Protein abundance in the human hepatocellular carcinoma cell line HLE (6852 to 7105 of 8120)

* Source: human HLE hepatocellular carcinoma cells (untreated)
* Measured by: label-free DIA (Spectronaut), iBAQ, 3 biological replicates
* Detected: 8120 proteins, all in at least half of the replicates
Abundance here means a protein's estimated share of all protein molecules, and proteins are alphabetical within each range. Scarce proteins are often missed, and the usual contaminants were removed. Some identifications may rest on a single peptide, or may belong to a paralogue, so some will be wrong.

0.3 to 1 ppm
* ABCC3 – ATP-binding cassette sub-family C member 3
* ABL1 – Tyrosine-protein kinase ABL1
* ACSL5 – Long-chain-fatty-acid--CoA ligase 5
* ACVR1 – Activin receptor type-1
* ADGRE5 – Adhesion G protein-coupled receptor E5
* ALDH5A1 – Succinate-semialdehyde dehydrogenase, mitochondrial
* ALG3 – Dol-P-Man:Man(5)GlcNAc(2)-PP-Dol alpha-1,3-mannosyltransferase
* ALX1 – ALX homeobox protein 1
* ANK2 – Ankyrin-2
* ANKIB1 – Ankyrin repeat and IBR domain-containing protein 1
* ANKRD44 – Serine/threonine-protein phosphatase 6 regulatory ankyrin repeat subunit B
* AP1G2 – AP-1 complex subunit gamma-like 2
* AP5B1 – AP-5 complex subunit beta-1
* APBA3 – Amyloid-beta A4 precursor protein-binding family A member 3
* ARHGAP11A – Rho GTPase-activating protein 11A
* ARHGAP31 – Rho GTPase-activating protein 31
* ARHGEF10 – Rho guanine nucleotide exchange factor 10
* ARRDC1 – Arrestin domain-containing protein 1
* ASXL2 – Putative Polycomb group protein ASXL2
* ATAD2B – ATPase family AAA domain-containing protein 2B
* ATG10 – Ubiquitin-like-conjugating enzyme ATG10
* ATG4A – Cysteine protease ATG4A
* ATP11C – Phospholipid-transporting ATPase IG
* ATRN – Attractin
* AWAT1 – Acyl-CoA wax alcohol acyltransferase 1
* B9D2 – B9 domain-containing protein 2
* BACH1 – Transcription regulator protein BACH1
* BBS2 – BBSome complex member BBS2
* BOK – Bcl-2-related ovarian killer protein
* BRAF – Serine/threonine-protein kinase B-raf
* BRIP1 – Fanconi anemia group J protein
* C1orf159 – Uncharacterized protein C1orf159
* CAMSAP3 – Calmodulin-regulated spectrin-associated protein 3
* CBY1 – Protein chibby homolog 1
* CCDC80 – Coiled-coil domain-containing protein 80
* CCPG1 – Cell cycle progression protein 1
* CDH1 – Cadherin-1
* CDK10 – Cyclin-dependent kinase 10
* CENPE – Centromere-associated protein E
* CEP20 – Centrosomal protein 20
* CGNL1 – Cingulin-like protein 1
* CHD3 – Chromodomain-helicase-DNA-binding protein 3
* CHD7 – Chromodomain-helicase-DNA-binding protein 7
* CHD9 – Chromodomain-helicase-DNA-binding protein 9
* CHPF2 – Chondroitin sulfate glucuronyltransferase
* CHSY1 – Chondroitin sulfate synthase 1
* COL6A5 – Collagen alpha-5(VI) chain
* CORO2A – Coronin-2A
* CPLANE2 – Ciliogenesis and planar polarity effector 2
* CPQ – Carboxypeptidase Q
* CRBN – Protein cereblon
* CSNK1G1 – Casein kinase I isoform gamma-1
* CYP2S1 – Cytochrome P450 2S1
* DALRD3 – DALR anticodon-binding domain-containing protein 3
* DCAF5 – DDB1- and CUL4-associated factor 5
* DCP2 – m7GpppN-mRNA hydrolase
* DCUN1D4 – DCN1-like protein 4
* DDX11L8 – Putative ATP-dependent DNA helicase DDX11-like protein 8
* DENND4A – C-myc promoter-binding protein
* DHX32 – Putative pre-mRNA-splicing factor ATP-dependent RNA helicase DHX32
* DIS3L – DIS3-like exonuclease 1
* DMXL2 – DmX-like protein 2
* DNM3 – Dynamin-3
* DPP8 – Dipeptidyl peptidase 8
* DROSHA – Ribonuclease 3
* DUS1L – tRNA-dihydrouridine(16/17) synthase [NAD(P)(+)]-like
* DYM – Dymeclin
* DYSF – Dysferlin
* ELAC1 – Zinc phosphodiesterase ELAC protein 1
* ELK1 – ETS domain-containing protein Elk-1
* EPM2A – Laforin, isoform 9
* ERC2 – ERC protein 2
* EXO1 – Exonuclease 1
* F13A1 – Coagulation factor XIII A chain
* FAM117B – Protein FAM117B
* FBH1 – F-box DNA helicase 1
* FBXL20 – F-box/LRR-repeat protein 20
* FIRRM – FIGNL1-interacting regulator of recombination and mitosis
* FOXJ2 – Forkhead box protein J2
* FOXP1 – Forkhead box protein P1
* FRS2 – Fibroblast growth factor receptor substrate 2
* FRY – Protein furry homolog
* FST – Follistatin
* GALC – Galactocerebrosidase
* GALNT6 – Polypeptide N-acetylgalactosaminyltransferase 6
* GAS2L3 – GAS2-like protein 3
* GASK1B – Golgi-associated kinase 1B
* GBP2 – Guanylate-binding protein 2
* GFOD2 – Glucose-fructose oxidoreductase domain-containing protein 2
* GORAB – RAB6-interacting golgin
* GPR180 – Integral membrane protein GPR180
* GSTCD – Glutathione S-transferase C-terminal domain-containing protein
* HAL – Histidine ammonia-lyase
* HEG1 – Protein HEG homolog 1
* HFE – Hereditary hemochromatosis protein
* HLA-E – HLA class I histocompatibility antigen, alpha chain E
* HYCC1 – Hyccin
* IFIH1 – Interferon-induced helicase C domain-containing protein 1
* IFT172 – Intraflagellar transport protein 172 homolog
* IFT46 – Intraflagellar transport protein 46 homolog
* IL13RA2 – Interleukin-13 receptor subunit alpha-2
* IRS2 – Insulin receptor substrate 2
* ITPR2 – Inositol 1,4,5-trisphosphate-gated calcium channel ITPR2
* JCAD – Junctional cadherin 5-associated protein
* KANSL1 – KAT8 regulatory NSL complex subunit 1
* KAT6A – Histone acetyltransferase KAT6A
* KCTD1 – BTB/POZ domain-containing protein KCTD1
* KCTD14 – BTB/POZ domain-containing protein KCTD14
* KIF16B – Kinesin-like protein KIF16B
* KLF16 – Krueppel-like factor 16
* KLHDC2 – Kelch domain-containing protein 2
* KPTN – KICSTOR complex protein kaptin
* L3MBTL2 – Lethal(3)malignant brain tumor-like protein 2
* LEPROT – Leptin receptor gene-related protein
* LPIN3 – Phosphatidate phosphatase LPIN3
* LRCH2 – Leucine-rich repeat and calponin homology domain-containing protein 2
* LRRC8D – Volume-regulated anion channel subunit LRRC8D
* LSR – Lipolysis-stimulated lipoprotein receptor
* LXN – Latexin
* MAPDA – N6-Methyl-AMP deaminase
* MAPK6 – Mitogen-activated protein kinase 6
* MCOLN1 – Mucolipin-1
* MCUR1 – Mitochondrial calcium uniporter regulator 1
* MDFIC – MyoD family inhibitor domain-containing protein
* METTL17 – Ribosome assembly protein METTL17, mitochondrial
* MEX3C – RNA-binding E3 ubiquitin-protein ligase MEX3C
* MLLT3 – Protein AF-9
* MLYCD – Malonyl-CoA decarboxylase, mitochondrial
* MT1E – Metallothionein-1E
* MT1F – Metallothionein-1F
* MTFMT – Methionyl-tRNA formyltransferase, mitochondrial
* MTIF3 – Translation initiation factor IF-3, mitochondrial
* MTRF1L – Peptide chain release factor 1-like, mitochondrial
* MTSS2 – Protein MTSS 2
* MYCBP2 – E3 ubiquitin-protein ligase MYCBP2
* NBR1 – Next to BRCA1 gene 1 protein
* NEK4 – Serine/threonine-protein kinase Nek4
* NFX1 – Transcriptional repressor NF-X1
* NID1 – Nidogen-1
* NPHP3 – Nephrocystin-3
* NTN4 – Netrin-4
* OPLAH – 5-oxoprolinase
* ORM1 – Alpha-1-acid glycoprotein 1
* P2RX4 – P2X purinoceptor 4
* PALM – Paralemmin-1
* PARP9 – Protein mono-ADP-ribosyltransferase PARP9
* PATJ – InaD-like protein
* PCYOX1L – Prenylcysteine oxidase 1-like
* PDE3B – cGMP-inhibited 3',5'-cyclic phosphodiesterase 3B
* PDP2 – [Pyruvate dehydrogenase [acetyl-transferring]]-phosphatase 2, mitochondrial
* PET117 – Protein PET117 homolog, mitochondrial
* PEX10 – Peroxisome biogenesis factor 10
* PHACTR2 – Phosphatase and actin regulator 2
* PHF2 – Lysine-specific demethylase PHF2
* PHYHD1 – Phytanoyl-CoA dioxygenase domain-containing protein 1
* PIBF1 – Progesterone-induced-blocking factor 1
* PICK1 – PRKCA-binding protein
* PIEZO1 – Piezo-type mechanosensitive ion channel component 1
* PIGO – GPI ethanolamine phosphate transferase 3, catalytic subunit
* PIK3CA – Phosphatidylinositol 4,5-bisphosphate 3-kinase catalytic subunit alpha isoform
* PIKFYVE – 1-phosphatidylinositol 3-phosphate 5-kinase
* PLEKHF1 – Pleckstrin homology domain-containing family F member 1
* PMS2P11 – Putative postmeiotic segregation increased 2-like protein 11
* POC1A – POC1 centriolar protein homolog A
* PODXL – Podocalyxin
* PRICKLE2 – Prickle-like protein 2
* PRKY – Putative serine/threonine-protein kinase PRKY
* PRR14 – Proline-rich protein 14
* PTPN3 – Tyrosine-protein phosphatase non-receptor type 3
* PTPRG – Receptor-type tyrosine-protein phosphatase gamma
* PYGM – Glycogen phosphorylase, muscle form
* Q6ZSV7 – Putative uncharacterized protein FLJ45177
* RAB30 – Ras-related protein Rab-30
* RAD54L2 – Helicase ARIP4
* RAP2A – Ras-related protein Rap-2a
* RBBP8 – DNA endonuclease RBBP8
* RC3H1 – Roquin-1
* REX1BD – Required for excision 1-B domain-containing protein
* RGS17 – Regulator of G-protein signaling 17
* RHBDD2 – Rhomboid domain-containing protein 2
* RICTOR – Rapamycin-insensitive companion of mTOR
* RILP – Rab-interacting lysosomal protein
* RNF10 – E3 ubiquitin-protein ligase RNF10
* RNF146 – E3 ubiquitin-protein ligase RNF146
* RNF216 – E3 ubiquitin-protein ligase RNF216
* RPL10L – Ribosomal protein uL16-like
* RPS4Y1 – Small ribosomal subunit protein eS4, Y isoform 1
* SATB2 – DNA-binding protein SATB2
* SCARB1 – Scavenger receptor class B member 1
* SECISBP2 – Selenocysteine insertion sequence-binding protein 2
* SEMA4B – Semaphorin-4B
* SENP6 – Sentrin-specific protease 6
* SETX – Probable helicase senataxin
* SFXN5 – Sideroflexin-5
* SGMS1 – Phosphatidylcholine:ceramide cholinephosphotransferase 1
* SGO2 – Shugoshin 2
* SIDT2 – SID1 transmembrane family member 2
* SIN3B – Paired amphipathic helix protein Sin3b
* SIVA1 – Apoptosis regulatory protein Siva
* SLC35A3 – UDP-N-acetylglucosamine transporter
* SLC44A1 – Choline transporter-like protein 1
* SLIT1 – Slit homolog 1 protein
* SMPD2 – Sphingomyelin phosphodiesterase 2
* SMUG1 – Single-strand selective monofunctional uracil DNA glycosylase
* SNAPC1 – snRNA-activating protein complex subunit 1
* SNAPC4 – snRNA-activating protein complex subunit 4
* SNX13 – Sorting nexin-13
* SP110 – Sp110 nuclear body protein
* SPHK2 – Sphingosine kinase 2
* SPRYD3 – SPRY domain-containing protein 3
* SSH1 – Protein phosphatase Slingshot homolog 1
* STAP2 – Signal-transducing adaptor protein 2
* TAB3 – TGF-beta-activated kinase 1 and MAP3K7-binding protein 3
* TAF1C – TATA box-binding protein-associated factor RNA polymerase I subunit C
* TANC2 – Protein TANC2
* TAPT1 – Transmembrane anterior posterior transformation protein 1 homolog
* TARBP1 – tRNA (guanosine(18)-2'-O)-methyltransferase TARBP1
* TCF7L2 – Transcription factor 7-like 2
* TCTN3 – Tectonic-3
* TEAD4 – Transcriptional enhancer factor TEF-3
* TEX15 – Testis-expressed protein 15
* TFPT – TCF3 fusion partner
* THBS4 – Thrombospondin-4
* TM4SF18 – Transmembrane 4 L6 family member 18
* TMEM102 – Transmembrane protein 102
* TMEM51 – Transmembrane protein 51
* TMPRSS9 – Transmembrane protease serine 9
* TNFAIP8 – Tumor necrosis factor alpha-induced protein 8
* TRAF7 – E3 ubiquitin-protein ligase TRAF7
* TRAPPC10 – Trafficking protein particle complex subunit 10
* TRIM14 – Tripartite motif-containing protein 14
* TRPM4 – Transient receptor potential cation channel subfamily M member 4
* TSPAN31 – Tetraspanin-31
* TTC21B – Tetratricopeptide repeat protein 21B
* TXNDC11 – Thioredoxin domain-containing protein 11
* TYW3 – tRNA wybutosine-synthesizing protein 3 homolog
* VAV3 – Guanine nucleotide exchange factor VAV3
* VPS54 – Vacuolar protein sorting-associated protein 54
* VWA5B2 – von Willebrand factor A domain-containing protein 5B2
* VWA8 – von Willebrand factor A domain-containing protein 8
* WDFY2 – WD repeat and FYVE domain-containing protein 2
* XIRP1 – Xin actin-binding repeat-containing protein 1
* XPR1 – Solute carrier family 53 member 1
* YAF2 – YY1-associated factor 2
* ZBED1 – E3 SUMO-protein ligase ZBED1
* ZBTB1 – Zinc finger and BTB domain-containing protein 1
* ZBTB21 – Zinc finger and BTB domain-containing protein 21
* ZDHHC12 – Palmitoyltransferase ZDHHC12
* ZNF106 – Zinc finger protein 106
* ZNF219 – Zinc finger protein 219
* ZNF580 – Zinc finger protein 580
* ZNF581 – Zinc finger protein 581
* ZNF813 – Zinc finger protein 813
* ZZEF1 – Zinc finger ZZ-type and EF-hand domain-containing protein 1